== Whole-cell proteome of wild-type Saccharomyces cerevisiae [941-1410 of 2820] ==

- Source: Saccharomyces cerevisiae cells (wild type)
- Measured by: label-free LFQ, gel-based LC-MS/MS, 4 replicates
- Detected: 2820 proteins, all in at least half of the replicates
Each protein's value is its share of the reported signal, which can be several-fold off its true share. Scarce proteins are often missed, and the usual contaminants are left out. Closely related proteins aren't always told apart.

27S pre-rRNA (guanosine(2922)-2'-O)-methyltransferase (SPB1): 91 ppm; Metacaspase-1 (MCA1): 91 ppm; Intracellular protein transport protein USO1 (USO1): 91 ppm; Uroporphyrinogen decarboxylase (HEM12): 91 ppm; ATP-dependent RNA helicase DBP9 (DBP9): 91 ppm; Fe-S cluster assembly protein DRE2 (DRE2): 90 ppm; Protein GIR2 (GIR2): 90 ppm; Actin cytoskeleton-regulatory complex protein SLA1 (SLA1): 90 ppm; 1-acyl-sn-glycerol-3-phosphate acyltransferase (SLC1): 90 ppm; 60S ribosomal export protein NMD3 (NMD3): 90 ppm; Thymidylate synthase (CDC21): 90 ppm; Transcription initiation factor IIE subunit beta (TFA2): 89 ppm; Antiviral protein SKI8 (SKI8): 89 ppm; 26S proteasome regulatory subunit RPN10 (RPN10): 89 ppm; Nucleolar protein 4 (NOP4): 89 ppm; NADPH-dependent methylglyoxal reductase GRE2 (GRE2): 89 ppm; ER-retained PMA1-suppressing protein 1 (EPS1): 89 ppm; tRNA (guanine-N(7)-)-methyltransferase (TRM8): 89 ppm; Proteasome activator BLM10 (BLM10): 89 ppm; 5'-3' exoribonuclease 2 (RAT1): 88 ppm; Sphingolipid C4-hydroxylase SUR2 (SUR2): 88 ppm; FK506-binding protein 4 (FPR4): 88 ppm; Ribosomal RNA-processing protein 1 (RRP1): 88 ppm.
Argininosuccinate synthase (ARG1): 87 ppm; Protein THO1 (THO1): 87 ppm; NET1-associated nuclear protein 1 (NAN1): 86 ppm; Nucleoporin NIC96 (NIC96): 86 ppm; S-adenosylmethionine decarboxylase proenzyme (SPE2): 86 ppm; Nucleolar complex protein 14 (NOP14): 86 ppm; Phosphatidylglycerol/phosphatidylinositol transfer protein (NPC2): 86 ppm; Mitochondrial distribution and morphology protein 38 (MDM38): 86 ppm; Suppressor of yeast profilin deletion (SYP1): 85 ppm; Transcriptional regulatory protein SIN3 (SIN3): 85 ppm; Translation machinery-associated protein 20 (TMA20): 85 ppm; Ferric/cupric reductase transmembrane component 1 (FRE1): 85 ppm; Putative uncharacterized oxidoreductase YGL039W (YGL039W): 85 ppm; Multiple RNA-binding domain-containing protein 1 (MRD1): 84 ppm; Histidinol-phosphate aminotransferase (HIS5): 84 ppm; DNA topoisomerase 2 (TOP2): 84 ppm; Protein DOA1 (DOA1): 84 ppm; Transposon Ty1-BL Gag-Pol polyprotein (TY1B-BL): 84 ppm; Putative ATP-dependent RNA helicase YLR419W (YLR419W): 84 ppm; Ribosome biogenesis protein RLP24 (RLP24): 84 ppm; U3 small nucleolar RNA-associated protein 8 (UTP8): 83 ppm; Structural maintenance of chromosomes protein 1 (SMC1): 83 ppm; Elongator complex protein 2 (ELP2): 83 ppm.
Acyl carrier protein, mitochondrial (ACP1): 83 ppm; Tropomyosin-1 (TPM1): 83 ppm; Ubiquitin-like protein SMT3 (SMT3): 82 ppm; Probable alpha-1,6-mannosyltransferase MNN11 (MNN11): 82 ppm; UBP3-associated protein BRE5 (BRE5): 82 ppm; Uncharacterized protein YLR363W-A (YLR363W-A): 82 ppm; DNA-directed RNA polymerase III subunit RPC3 (RPC82): 82 ppm; Protein phosphatase 2C homolog 2 (PTC2): 82 ppm; Hsp70/Hsp90 co-chaperone CNS1 (CNS1): 82 ppm; tRNA-dihydrouridine(47) synthase [NAD(P)(+)] (DUS3): 82 ppm; Sideroflexin FSF1 (FSF1): 82 ppm; Inosine triphosphate pyrophosphatase (HAM1): 82 ppm; Cell division control protein 10 (CDC10): 81 ppm; Protein TOM71 (TOM71): 81 ppm; Protein phosphatase 1 regulatory subunit SDS22 (SDS22): 81 ppm; Protein SOP4 (SOP4): 81 ppm; Ribosome biogenesis protein ALB1 (ALB1): 81 ppm; DNA-directed RNA polymerase III subunit RPC2 (RET1): 80 ppm; Uncharacterized protein YNL108C (YNL108C): 80 ppm; Probable electron transfer flavoprotein-ubiquinone oxidoreductase, mitochondrial (CIR2): 80 ppm; H/ACA ribonucleoprotein complex subunit NHP2 (NHP2): 80 ppm; Rab proteins geranylgeranyltransferase component A (MRS6): 80 ppm; Mevalonate kinase (ERG12): 80 ppm.
Golgin IMH1 (IMH1): 80 ppm; Vacuolar protein sorting-associated protein 4 (VPS4): 80 ppm; Protein MSN5 (MSN5): 80 ppm; Uncharacterized peptidase YFR006W (YFR006W): 80 ppm; Peroxiredoxin PRX1, mitochondrial (PRX1): 79 ppm; ATP-dependent RNA helicase DBP10 (DBP10): 79 ppm; Nucleoporin NUP145 (NUP145): 79 ppm; DNA-directed RNA polymerases I, II, and III subunit RPABC2 (RPO26): 79 ppm; Very-long-chain 3-oxoacyl-CoA reductase (IFA38): 79 ppm; Protein SSO2 (SSO2): 79 ppm; Uncharacterized protein YLR257W (YLR257W): 79 ppm; Ribosome biogenesis protein ENP2 (ENP2): 79 ppm; Cell division control protein 11 (CDC11): 79 ppm; AP-3 complex subunit delta (APL5): 79 ppm; DNA replication licensing factor MCM6 (MCM6): 79 ppm; Protein AIM2 (AIM2): 78 ppm; mRNA-capping enzyme subunit beta (CET1): 78 ppm; Broad-specificity phosphatase YOR283W (YOR283W): 78 ppm; Cysteine desulfurase, mitochondrial (NFS1): 78 ppm; Glutathione S-transferase 1 (GTT1): 78 ppm; Pantoate--beta-alanine ligase (PAN6): 78 ppm; Large ribosomal subunit protein bL17m (MRPL8): 77 ppm; 60S ribosomal subunit assembly/export protein LOC1 (LOC1): 77 ppm.
Mitochondrial import inner membrane translocase subunit TIM50 (TIM50): 76 ppm; Uncharacterized glycosyl hydrolase YBR056W (YBR056W): 76 ppm; Hsp70 nucleotide exchange factor FES1 (FES1): 76 ppm; Ribosome assembly protein RRB1 (RRB1): 76 ppm; Histone H1 (HHO1): 76 ppm; N-terminal acetyltransferase A complex catalytic subunit ARD1 (ARD1): 76 ppm; RNA polymerase II-associated protein 1 (PAF1): 75 ppm; Serine/threonine-protein kinase RCK2 (RCK2): 75 ppm; D-3-phosphoglycerate dehydrogenase 2 (SER33): 75 ppm; Presequence protease, mitochondrial (CYM1): 75 ppm; Dolichyl-phosphate-mannose--protein mannosyltransferase 1 (PMT1): 74 ppm; Polyphosphatidylinositol phosphatase INP53 (INP53): 74 ppm; Putative oxidoreductase TDA3 (TDA3): 74 ppm; Uncharacterized protein YPR063C (YPR063C): 74 ppm; Nucleolar protein 16 (NOP16): 74 ppm; DNA mismatch repair protein MSH2 (MSH2): 73 ppm; DNA damage-inducible protein 1 (DDI1): 73 ppm; Probable mannosyltransferase KTR3 (KTR3): 73 ppm; Anthranilate phosphoribosyltransferase (TRP4): 73 ppm; m7GpppN-mRNA hydrolase (DCP2): 73 ppm; Putative carboxymethylenebutenolidase (YDL086W): 73 ppm; Ribokinase (RBK1): 73 ppm; Delta(24(24(1)))-sterol reductase ERG4 (ERG4): 72 ppm.
Protein disulfide-isomerase EUG1 (EUG1): 72 ppm; Pre-rRNA-processing protein IPI3 (IPI3): 72 ppm; Ankyrin repeat-containing protein YAR1 (YAR1): 72 ppm; Probable mannosyltransferase KTR4 (KTR4): 72 ppm; CCA tRNA nucleotidyltransferase, mitochondrial (CCA1): 71 ppm; Transcription elongation factor S-II (DST1): 71 ppm; Sphingosine-1-phosphate lyase (DPL1): 71 ppm; Post-transcriptional regulator MKT1 (MKT1): 70 ppm; Acetyl-CoA hydrolase (ACH1): 70 ppm; Cerevisin (PRB1): 70 ppm; Cytoplasmic export protein 1 (CEX1): 70 ppm; Cyclin-dependent protein kinase PHO85 (PHO85): 70 ppm; Calcium/calmodulin-dependent protein kinase II (CMK2): 69 ppm; THO complex subunit 2 (THO2): 69 ppm; Large ribosomal subunit protein eL13A (RPL13A): 69 ppm, seen in 3 of 4; tRNA (guanine(10)-N(2))-methyltransferase (TRM11): 69 ppm; DNA-directed RNA polymerase II subunit RPB11 (RPB11): 69 ppm; DNA-binding protein RAP1 (RAP1): 69 ppm; Profilin (PFY1): 69 ppm; Exosome complex exonuclease RRP6 (RRP6): 69 ppm; Transcription initiation factor IIF subunit alpha (TFG1): 69 ppm; DNA damage tolerance protein RHC31 (AOS1): 69 ppm; Plasma membrane iron permease (FTR1): 68 ppm.
Altered inheritance of mitochondria protein 41, mitochondrial (AIM41): 68 ppm; Ribosomal RNA-processing protein 14 (RRP14): 68 ppm; IMP-specific 5'-nucleotidase 1 (ISN1): 68 ppm; Adenylyl-sulfate kinase (MET14): 68 ppm; Vacuolar-sorting protein BRO1 (BRO1): 68 ppm; Pre-rRNA-processing protein RIX1 (RIX1): 68 ppm; Retrograde regulation protein 2 (RTG2): 68 ppm; Ubiquitin carboxyl-terminal hydrolase 15 (UBP15): 68 ppm; Glycogen phosphorylase (GPH1): 68 ppm; Sulfite reductase [NADPH] flavoprotein component (MET10): 68 ppm; Methylenetetrahydrofolate reductase 1 (MET12): 68 ppm; Increased sodium tolerance protein 2 (IST2): 68 ppm; Ribosome biogenesis protein BMS1 (BMS1): 68 ppm; Mannan polymerase II complex ANP1 subunit (ANP1): 68 ppm; Synaptobrevin homolog 2 (SNC2): 67 ppm; Uncharacterized protein YBR053C (YBR053C): 67 ppm; SAGA complex/transcription factor TFIID complex subunit TAF12 (TAF12): 67 ppm; Transcription initiation factor IIF subunit beta (TFG2): 67 ppm; Suppressor of kinetochore protein 1 (SKP1): 67 ppm; Putative pyridoxal reductase (YPR127W): 67 ppm; Actin-related protein 2/3 complex subunit 1 (ARC40): 67 ppm; Nucleoporin NUP57 (NUP57): 67 ppm; Translation initiation factor eIF2B subunit gamma (GCD1): 67 ppm.
ATP-dependent RNA helicase DRS1 (DRS1): 67 ppm; Ran-specific GTPase-activating protein 2 (YRB2): 67 ppm; ATP-dependent RNA helicase MAK5 (MAK5): 67 ppm; 26S proteasome regulatory subunit 6B homolog (RPT3): 67 ppm; Ribosome maturation protein SDO1 (SDO1): 66 ppm; 5'-AMP-activated protein kinase subunit gamma (SNF4): 66 ppm; Mitochondrial-processing peptidase subunit alpha (MAS2): 66 ppm; Protein N-terminal and lysine N-methyltransferase EFM7 (NNT1): 66 ppm; Cap-associated protein CAF20 (CAF20): 66 ppm; Protein CASP (COY1): 66 ppm; Histone chaperone ASF1 (ASF1): 66 ppm; ADP-ribose pyrophosphatase (YSA1): 65 ppm; Phosphatidylethanolamine N-methyltransferase (CHO2): 65 ppm; Fatty aldehyde dehydrogenase HFD1 (HFD1): 65 ppm; Pro-apoptotic serine protease NMA111 (NMA111): 65 ppm; DNA-directed RNA polymerase III subunit RPC4 (RPC53): 65 ppm; Choline kinase (CKI1): 65 ppm; Ceramide very long chain fatty acid hydroxylase SCS7 (SCS7): 65 ppm; Translation initiation factor eIF2B subunit epsilon (GCD6): 65 ppm; Long-chain-fatty-acid--CoA ligase 3 (FAA3): 65 ppm; Vacuolar protein-sorting-associated protein 46 (DID2): 65 ppm; Uncharacterized protein YMR178W (YMR178W): 64 ppm; UPF0642 protein YBL028C (YBL028C): 64 ppm.
Fatty acid elongase 3 (ELO3): 64 ppm; Respiratory supercomplex factor 2, mitochondrial (RCF2): 64 ppm; Protein YIM1 (YIM1): 64 ppm; Intrastrand cross-link recognition protein (IXR1): 64 ppm; Serine/threonine-protein phosphatase PP1-2 (GLC7): 64 ppm; Actin-related protein 2/3 complex subunit 3 (ARC18): 63 ppm; Late secretory pathway protein AVL9 (AVL9): 63 ppm; Putative magnesium-dependent phosphatase YER134C (YER134C): 63 ppm; Protein phosphatase 2C homolog 3 (PTC3): 63 ppm; Elongation factor G, mitochondrial (MEF1): 63 ppm; Nucleoporin NUP192 (NUP192): 63 ppm; mRNA transport regulator MTR10 (MTR10): 63 ppm; LSM complex subunit LSM7 (LSM7): 63 ppm; LAS seventeen-binding protein 1 (LSB1): 63 ppm; ATP-dependent helicase NAM7 (NAM7): 63 ppm; Ino eighty subunit 5 (IES5): 62 ppm; Protein PSP2 (PSP2): 62 ppm; DNA replication licensing factor MCM3 (MCM3): 62 ppm; Integral membrane protein SED5 (SED5): 62 ppm; Serine/threonine-protein kinase GIN4 (GIN4): 62 ppm; Importin subunit beta-2 (KAP104): 62 ppm; Epsin-3 (ENT3): 62 ppm; Replication factor A protein 2 (RFA2): 62 ppm.
Ribosome assembly protein SQT1 (SQT1): 61 ppm; H/ACA ribonucleoprotein complex subunit NOP10 (NOP10): 61 ppm; Ubiquitin fusion degradation protein 4 (UFD4): 61 ppm; Protein RER1 (RER1): 61 ppm; Enolase-phosphatase E1 (UTR4): 61 ppm; Protein FMP52, mitochondrial (FMP52): 61 ppm; Proteasome subunit beta type-7 (PRE4): 61 ppm; Inositol monophosphatase 1 (INM1): 61 ppm; Vacuolar import and degradation protein 27 (VID27): 61 ppm; Dynein light chain 1, cytoplasmic (DYN2): 60 ppm; Ribosome biogenesis ATPase RIX7 (RIX7): 60 ppm; E3 ubiquitin-protein ligase RSP5 (RSP5): 60 ppm; Cell division control protein 73 (CDC73): 60 ppm; tRNA acetyltransferase TAN1 (TAN1): 60 ppm; Vacuolar protein sorting-associated protein 45 (VPS45): 60 ppm; Autophagy-related protein 27 (ATG27): 60 ppm; 60S ribosome subunit biogenesis protein NIP7 (NIP7): 60 ppm; Cell division control protein 42 (CDC42): 60 ppm; Ribosomal RNA-processing protein 7 (RRP7): 60 ppm; U3 small nucleolar RNA-associated protein MPP10 (MPP10): 60 ppm; ATPase family gene 2 protein (AFG2): 60 ppm; Probable quinone oxidoreductase (ZTA1): 60 ppm; Protein MLP2 (MLP2): 59 ppm.
RNA-binding protein MRN1 (MRN1): 59 ppm; Protein SPA2 (SPA2): 59 ppm; Ethanolamine-phosphate cytidylyltransferase (ECT1): 59 ppm; Ribosome assembly protein 1 (RIA1): 59 ppm; NAD-specific glutamate dehydrogenase (GDH2): 59 ppm; tRNA (uracil(54)-C(5))-methyltransferase (TRM2): 59 ppm; Zinc finger protein GIS2 (GIS2): 58 ppm; Protein transport protein SBH1 (SBH1): 58 ppm; U3 small nucleolar RNA-associated protein 12 (DIP2): 58 ppm; Protein NRD1 (NRD1): 58 ppm; Styryl dye vacuolar localization protein 3 (SVL3): 58 ppm; Ribosome biogenesis protein 15 (NOP15): 58 ppm; Biotin--protein ligase (BPL1): 58 ppm; Pyridoxamine 5'-phosphate oxidase homolog (YPR172W): 58 ppm; Rotenone-insensitive NADH-ubiquinone oxidoreductase, mitochondrial (NDI1): 58 ppm; Alpha-ketoglutarate dehydrogenase subunit 4, mitochondrial (YMR31): 58 ppm; Multifunctional methyltransferase subunit TRM112 (TRM112): 58 ppm; Large ribosomal subunit protein uL22m (MRPL22): 58 ppm; Protein BCP1 (BCP1): 58 ppm; U3 small nucleolar RNA-associated protein 21 (UTP21): 57 ppm; Mitochondrial genome maintenance protein MGM101 (MGM101): 57 ppm; Isoamyl acetate-hydrolyzing esterase (IAH1): 57 ppm; Glucan 1,3-beta-glucosidase (BGL2): 57 ppm.
Structural maintenance of chromosomes protein 3 (SMC3): 57 ppm; U3 small nucleolar RNA-associated protein 9 (UTP9): 57 ppm; TATA-box-binding protein (SPT15): 57 ppm; Protein BFR2 (BFR2): 57 ppm; Endonuclease NBR9 (NBR9): 57 ppm; Probable tubulin--tyrosine ligase PBY1 (PBY1): 56 ppm; Sister chromatid cohesion protein PDS5 (PDS5): 56 ppm; Inactive metallocarboxypeptidase ECM14 (ECM14): 56 ppm; Repressible alkaline phosphatase (PHO8): 56 ppm; Large ribosomal subunit protein mL44 (MRPL3): 56 ppm; Bud site selection protein 20 (BUD20): 56 ppm; ARF guanine-nucleotide exchange factor 2 (GEA2): 56 ppm; Altered inheritance of mitochondria protein 6 (AIM6): 56 ppm; Protein PBP4 (PBP4): 56 ppm; DNA-directed RNA polymerases I, II, and III subunit RPABC5 (RPB10): 56 ppm; Chitin biosynthesis protein CHS5 (CHS5): 55 ppm; 20S-pre-rRNA D-site endonuclease NOB1 (NOB1): 55 ppm; LSM complex subunit LSM4 (LSM4): 55 ppm; IML2-like protein YKR018C (YKR018C): 55 ppm; Clathrin light chain (CLC1): 55 ppm; E3 ubiquitin-protein ligase BRE1 (BRE1): 55 ppm; Protein AIM7 (AIM7): 55 ppm; Tubulin alpha-3 chain (TUB3): 55 ppm.
2-deoxyglucose-6-phosphate phosphatase 2 (DOG2/DOG1): 55 ppm; Nucleoporin POM152 (POM152): 55 ppm; ARS-binding factor 1 (ABF1): 54 ppm; Golgi to ER traffic protein 2 (GET2): 54 ppm; Elongation factor 1 alpha-like protein (HBS1): 54 ppm; Nuclear protein localization protein 4 (NPL4): 54 ppm; U3 small nucleolar RNA-associated protein 7 (UTP7): 54 ppm; Ubiquitin-conjugating enzyme variant MMS2 (MMS2): 54 ppm; Nucleoporin NUP157 (NUP157): 54 ppm; Mitochondrial inner membrane m-AAA protease component YTA12 (YTA12): 54 ppm; Transaminated amino acid decarboxylase (ARO10): 54 ppm; 1-(5-phosphoribosyl)-5-[(5-phosphoribosylamino)methylideneamino] imidazole-4-carboxamide isomerase (HIS6): 54 ppm; Palmitoyltransferase AKR1 (AKR1): 54 ppm; PAB1-binding protein 1 (PBP1): 54 ppm; Protein MSS51, mitochondrial (MSS51): 54 ppm; Glucan 1,3-beta-glucosidase I/II (EXG1): 54 ppm; Carbon catabolite-derepressing protein kinase (SNF1): 54 ppm; Calcium-transporting ATPase 2 (PMC1): 54 ppm; Protein NSG1 (NSG1): 53 ppm; Uncharacterized protein YML079W (YML079W): 53 ppm; Protein-lysine N-methyltransferase EFM1 (EFM1): 53 ppm; Protein-lysine N-methyltransferase EFM5 (EFM5): 53 ppm; Diphosphoinositol polyphosphate phosphohydrolase DDP1 (DDP1): 53 ppm.
Probable serine/threonine-protein kinase KKQ8 (KKQ8): 53 ppm, seen in 3 of 4; Kynureninase (BNA5): 53 ppm; Cytosolic neutral trehalase (NTH1): 53 ppm; Protein ARG5,6, mitochondrial (ARG5,6): 53 ppm; Mitochondrial inner membrane i-AAA protease supercomplex subunit YME1 (YME1): 53 ppm; mRNA 3'-end-processing protein RNA14 (RNA14): 53 ppm; Pre-mRNA-splicing factor SNU114 (SNU114): 53 ppm; ADP-ribosylation factor GTPase-activating protein effector protein 2 (AGE2): 53 ppm; Glucosidase 2 subunit alpha (ROT2): 53 ppm; CCR4-Not complex 3'-5'-exoribonuclease subunit Ccr4 (CCR4): 53 ppm; Ribose-phosphate pyrophosphokinase 2 (PRS2): 52 ppm; U3 small nucleolar RNA-associated protein 25 (UTP25): 52 ppm; Alpha N-terminal protein methyltransferase 1 (TAE1): 52 ppm; Prephenate dehydrogenase [NADP(+)] (TYR1): 52 ppm; Actin cytoskeleton-regulatory complex protein END3 (END3): 52 ppm; ER membrane protein complex subunit 2 (EMC2): 52 ppm; Mannan polymerase I complex VAN1 subunit (VAN1): 52 ppm; Protein PET10 (PET10): 52 ppm; General negative regulator of transcription subunit 3 (NOT3): 52 ppm; PMA1 stabilization in the Golgi protein 1 (PSG1): 52 ppm; Alpha-mannosidase (AMS1): 51 ppm; Ribosome assembly protein 4 (RSA4): 51 ppm; Ferulic acid decarboxylase 1 (FDC1): 51 ppm.
E3 ubiquitin-protein ligase UBR1 (UBR1): 51 ppm; Chromatin structure-remodeling complex protein RSC3 (RSC3): 51 ppm; Phosphoribomutase (PRM15): 51 ppm; C-8 sterol isomerase ERG2 (ERG2): 51 ppm; Mitochondrial-processing peptidase subunit beta (MAS1): 51 ppm; Probable NADPH:adrenodoxin oxidoreductase, mitochondrial (ARH1): 51 ppm; Nuclear polyadenylated RNA-binding protein 3 (NAB3): 51 ppm; 2-methoxy-6-polyprenyl-1,4-benzoquinol methylase, mitochondrial (COQ5): 51 ppm; Monoglyceride lipase (YJU3): 51 ppm; Vacuolar protein-sorting-associated protein 24 (VPS24): 51 ppm; DNA replication licensing factor MCM4 (MCM4): 50 ppm; Serine palmitoyltransferase 1 (LCB1): 50 ppm; U3 small nucleolar RNA-associated protein 13 (UTP13): 50 ppm; U3 small nucleolar RNA-associated protein 4 (UTP4): 50 ppm; GTP-binding protein RHO3 (RHO3): 50 ppm; Monothiol glutaredoxin-7 (GRX7): 50 ppm; Large ribosomal subunit protein eL36A (RPL36A): 50 ppm; Carboxypeptidase Y inhibitor (TFS1): 50 ppm; Kelch repeat-containing protein 1 (KEL1): 50 ppm; Carbamoyl phosphate synthase arginine-specific small chain (CPA1): 50 ppm; Prefoldin subunit 6 (YKE2): 50 ppm; Chromo domain-containing protein 1 (CHD1): 50 ppm; SIT4-associating protein SAP155 (SAP155): 50 ppm.
Protein ISD11 (ISD11): 50 ppm; 2-(3-amino-3-carboxypropyl)histidine synthase subunit 2 (DPH2): 49 ppm; Ribosome biogenesis protein NOP53 (NOP53): 49 ppm; S-adenosyl-L-methionine-dependent tRNA 4-demethylwyosine synthase (TYW1): 49 ppm; 6-phosphogluconolactonase-like protein 2 (SOL2): 49 ppm; Actin-related protein 5 (ARP5): 49 ppm; Serine/threonine-protein phosphatase 2A activator 2 (RRD2): 49 ppm; Probable ATP-dependent kinase TDA10 (TDA10): 49 ppm; Protein KRI1 (KRI1): 49 ppm; Stress protein DDR48 (DDR48): 49 ppm; Uncharacterized oxidoreductase YNL181W (PBR1): 49 ppm; Deoxyribonuclease Tat-D (YBL055C): 49 ppm; Putative glycosyltransferase HOC1 (HOC1): 49 ppm; Twinfilin-1 (TWF1): 49 ppm; Glycerol-3-phosphate dehydrogenase, mitochondrial (GUT2): 49 ppm; Uncharacterized trans-sulfuration enzyme YHR112C (YHR112C): 49 ppm; Inorganic phosphate transporter PHO86 (PHO86): 49 ppm; Folic acid synthesis protein FOL1 (FOL1): 49 ppm; ATP-dependent RNA helicase DBP3 (DBP3): 48 ppm; Uncharacterized protein YGR111W (YGR111W): 48 ppm; Uncharacterized oxidoreductase YIR035C (YIR035C): 48 ppm; Nuclear polyadenylated RNA-binding protein NAB2 (NAB2): 48 ppm; Cytochrome b5 (CYB5): 48 ppm.
Probable di- and tripeptidase DUG2 (DUG2): 48 ppm; Endoplasmic reticulum transmembrane protein 3 (YET3): 48 ppm; Uncharacterized protein YMR074C (YMR074C): 48 ppm; Nucleolar complex-associated protein 3 (NOC3): 48 ppm; Peptidyl-prolyl cis-trans isomerase (FPR3): 48 ppm; Nucleolar protein NET1 (NET1): 47 ppm; General negative regulator of transcription subunit 5 (NOT5): 47 ppm; Probable metabolite transport protein YBR241C (YBR241C): 47 ppm; Replication factor C subunit 2 (RFC2): 47 ppm; Protein TED1 (TED1): 47 ppm; Serine/threonine-protein phosphatase 2B catalytic subunit A1 (CNA1): 47 ppm; DNA polymerase epsilon catalytic subunit A (POL2): 47 ppm; Ribosome biogenesis protein SLX9 (SLX9): 47 ppm; NifU-like protein, mitochondrial (NFU1): 47 ppm; Serine/threonine-protein phosphatase 2B catalytic subunit A2 (CMP2): 47 ppm; Nucleolar pre-ribosomal-associated protein 1 (URB1): 47 ppm; Protein SCD6 (SCD6): 47 ppm; Chromatin structure-remodeling complex subunit RSC9 (RSC9): 47 ppm; Replication factor C subunit 5 (RFC5): 47 ppm; ATP-dependent helicase FUN30 (FUN30): 47 ppm; Actin-related protein 4 (ARP4): 46 ppm; DNA-directed RNA polymerases I, II, and III subunit RPABC3 (RPB8): 46 ppm; Glyoxylate reductase 1 (GOR1): 46 ppm.
Initiation-specific alpha-1,6-mannosyltransferase (OCH1): 46 ppm; Dynamin-like GTPase MGM1, mitochondrial (MGM1): 46 ppm; Centromere-binding protein 1 (CBF1): 46 ppm; Thioredoxin-3, mitochondrial (TRX3): 46 ppm; ATPase synthesis protein 25, mitochondrial (ATP25): 46 ppm; Protein RFS1 (RFS1): 46 ppm; D-aminoacyl-tRNA deacylase (DTD1): 46 ppm; Pumilio homology domain family member 4 (PUF4): 46 ppm; DNA repair/transcription protein MET18/MMS19 (MET18): 46 ppm; Phosphopantothenate--cysteine ligase CAB2 (CAB2): 46 ppm; Protein ERP4 (ERP4): 46 ppm; LETM1 domain-containing protein YLH47, mitochondrial (YLH47): 46 ppm; Translation machinery-associated protein 16 (TMA16): 46 ppm; DnaJ-like protein 1 (DJP1): 45 ppm; Tyrosine-protein phosphatase YVH1 (YVH1): 45 ppm; Serine/arginine (SR)-type shuttling mRNA binding protein GBP2 (GBP2): 45 ppm; SAGA complex/NuA4 acetyltransferase complex subunit TRA1 (TRA1): 45 ppm; tRNA (cytidine(32)/guanosine(34)-2'-O)-methyltransferase (TRM7): 45 ppm; Oxysterol-binding protein homolog 6 (OSH6): 45 ppm; GTPase-activating protein GYP2 (MDR1): 45 ppm; Protein EAP1 (EAP1): 45 ppm; Purine nucleoside phosphorylase (PNP1): 45 ppm; Ubiquitin carboxyl-terminal hydrolase 12 (UBP12): 45 ppm.
DNA topoisomerase 1 (TOP1): 45 ppm; AP-3 complex subunit beta (APL6): 45 ppm; High-affinity glutamine permease (GNP1): 45 ppm; Epsin-5 (ENT5): 45 ppm; [PIN+] prion protein RNQ1 (RNQ1): 45 ppm; Pheromone-processing carboxypeptidase KEX1 (KEX1): 44 ppm; AP-1 complex subunit gamma-1 (APL4): 44 ppm; Protein EFR3 (EFR3): 44 ppm; Mediator of RNA polymerase II transcription subunit 8 (MED8): 44 ppm; SED5-binding protein 2 (SFB2): 44 ppm; Calcium/calmodulin-dependent protein kinase I (CMK1): 44 ppm; Small nuclear ribonucleoprotein Sm D1 (SMD1): 44 ppm; Ribosome biogenesis protein SSF1 (SSF1): 44 ppm; Phosphopantetheine adenylyltransferase (CAB4): 44 ppm; U3 small nucleolar RNA-associated protein 18 (UTP18): 44 ppm; Nucleolar protein 9 (NOP9): 44 ppm; Transcriptional regulatory protein UME1 (UME1): 44 ppm; Down-regulator of invasive growth 1 (DIG1): 44 ppm; GDP-Man:Man(3)GlcNAc(2)-PP-Dol alpha-1,2-mannosyltransferase (ALG11): 44 ppm; Protein phosphatase 2C homolog 7, mitochondrial (PTC7): 44 ppm; Exosome complex component RRP43 (RRP43): 43 ppm; Glycerol-3-phosphate O-acyltransferase 2 (GPT2): 43 ppm; Actin patches distal protein 1 (APD1): 43 ppm.
Signal recognition particle subunit SRP14 (SRP14): 43 ppm; Poly(A) polymerase (PAP1): 43 ppm; Cytochrome c oxidase subunit 6, mitochondrial (COX6): 43 ppm; AP-1 complex subunit beta-1 (APL2): 43 ppm; DNA primase small subunit (PRI1): 43 ppm; Decapping nuclease RAI1 (RAI1): 43 ppm; mRNA-binding protein PUF3 (PUF3): 43 ppm; Ubiquitin carboxyl-terminal hydrolase 1 (UBP1): 43 ppm; tRNA (uracil-O(2)-)-methyltransferase (TRM44): 43 ppm; E3 ubiquitin-protein ligase HEL2 (HEL2): 43 ppm; Presequence translocated-associated motor subunit PAM17, mitochondrial (PAM17): 43 ppm; Prefoldin subunit 4 (GIM3): 43 ppm; Acyl-protein thioesterase 1 (YLR118C): 43 ppm; Protein transport protein SBH2 (SBH2): 42 ppm; Prefoldin subunit 2 (GIM4): 42 ppm; Very long-chain fatty acid transport protein (FAT1): 42 ppm; Mitochondrial escape protein 2 (YME2): 42 ppm; Pyruvate kinase 2 (PYK2): 42 ppm; Putative Xaa-Pro aminopeptidase FRA1 (FRA1): 42 ppm; mRNA-capping enzyme subunit alpha (CEG1): 42 ppm; Peptidyl-prolyl cis-trans isomerase CYP7 (CPR7): 42 ppm; Small ribosomal subunit protein mS29 (RSM23): 42 ppm; Pre-rRNA-processing protein ESF2 (ESF2): 42 ppm.
tRNA (guanine(9)-N1)-methyltransferase (TRM10): 42 ppm; Protein transport protein BOS1 (BOS1): 42 ppm; Translation initiation factor eIF2B subunit alpha (GCN3): 42 ppm; Low molecular weight phosphotyrosine protein phosphatase (LTP1): 42 ppm; Alpha-1,3/1,6-mannosyltransferase ALG2 (ALG2): 42 ppm; Nucleoporin SEH1 (SEH1): 41 ppm; RQC trigger complex subunit RQT4 (RQT4): 41 ppm, seen in 3 of 4; Ribosomal RNA-processing protein 9 (RRP9): 41 ppm; Fumarate reductase 2 (OSM1): 41 ppm; Nucleoporin NUP170 (NUP170): 41 ppm.